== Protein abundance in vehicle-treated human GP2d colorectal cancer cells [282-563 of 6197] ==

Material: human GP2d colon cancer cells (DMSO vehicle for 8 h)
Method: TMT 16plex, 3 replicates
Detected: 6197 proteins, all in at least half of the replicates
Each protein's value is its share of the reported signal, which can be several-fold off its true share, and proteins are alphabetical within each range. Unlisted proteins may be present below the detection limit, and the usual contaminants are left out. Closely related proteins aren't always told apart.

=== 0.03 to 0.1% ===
ACO2
AFG3L2
AGL
AHSA1
AIFM1
AK2
ANXA1
ANXA3
ANXA5
AP1B1
AP2A1
APEH
API5
ARCN1
ARF1/ARF3
ARPC2
ASS1
ATAD3A
ATP1B3
ATP5PD
BCAP31
BLMH
BTF3
BZW2
CAPRIN1
CAPZB
CAST
CAT
CBX3
CCAR1
CCAR2
CD2AP
CDC37
CDK1
CKAP4
CLUH
CNOT1
COPB1
COPG1
CS
CSE1L
CTTN
CUL1
CUL4A
DARS1
DBI
DCTN1
DDX1
DDX18
DDX19A
DDX39B
DDX46
DDX5
DIAPH1
DLAT
DLD
DNAJA1
DNAJA2
DNAJC7
DNM1L
DNM2
DNMT1
DPP3
DPP4
DSC2
ECPAS
EEA1
EEF1B2
EEF1D
EIF2A
EIF3C/EIF3CL
EIF3L
EIF4B
ERP29
ETF1
G6PD
GARS1
GLOD4
GOLGB1
GOT1
GPD2
GRSF1
GSTM3
GTF2I
GTPBP4
H2AX
HADH
HDAC1
HDGF
HEATR1
HNRNPA3
HNRNPD
HNRNPF
HNRNPH3
HNRNPUL2
HSD17B10
HSD17B12
HSD17B4
HSDL2
HSPB1
IARS2
IDE
IDH2
ILF2
IMPDH2
IPO7
ITGB1
ITGB4
KARS1
KHDRBS1
LAD1
LAP3
LARP1
LETM1
LIMA1
LMNB1
LMNB2
LMO7
LONP1
LTA4H
MACROH2A1
MARS1
MCM3
MCM5
MCM6
MCM7
MDH1
ME2
MLEC
MRTO4
MYL12A/MYL12B
MYL6
MYO18A
MYO1C
NAA15
NAMPT
NAP1L1
NARS1
NAT10
NIBAN2
NLRP2
NOMO2/NOMO3
NOP2
NOP56
NOP58
NSF
NSUN2
NUP205
NUP93
OLA1
OPA1
OSBP
PAICS
PARK7
PCBP1
PDCD11
PDHB
PDS5A
PFKL
PGM1
PGM2
PHB1
PHB2
PKP2
PKP3
PLS3
PNP
PNPT1
POF1B
POR
PPID
PPP2R1A
PRDX2
PRDX3
PRDX5
PRDX6
PREP
PRMT1
PRPF40A
PRRC2C
PSMA1
PSMA5
PSMA7
PSMB4
PSMC2
PSMC4
PSMC5
PSMC6
PSMD11
PSMD12
PSMD13
PSMD4
PSME1
PTMA
PUF60
PYGB
QARS1
RAB1A
RAB5C
RAD23B
RAD50
RAN
RANBP1
RANGAP1
RCC2
RCN1
ROCK2
RPA1
RPL11
RPL13
RPL17
RPL23
RPL23A
RPL24
RPL34
RPL6
RPL7A
RPL9
RPLP2
RPN2
RPS11
RPS17
RPS19
RPS25
RPS6
RPS7
RPS9
RRM1
RRP12
RTCB
SAE1
SAFB
SART3
SCP2
SERPINB5
SET
SF3A1
SHMT2
SLC25A24
SLC3A2
SLK
SMARCC2
SMC3
SMC4
SMCHD1
SON
SRP72
SRRM2
SRRT
SRSF1
SSRP1
ST13/ST13P5/ST13P4
STRAP
SUCLG2
SYNE2
THRAP3
TIMM44
TMPO
TOMM70
TPM4
TPP2
TPT1
TSR1
TUFM
TXN
TXNDC5
TXNL1
UGGT1
UPF1
USP5
USP7
USP9X/USP9Y
UTP20
VARS1
VDAC3
VPS35
VWA8
WDR1
XPO5
YARS1
YWHAH
YWHAQ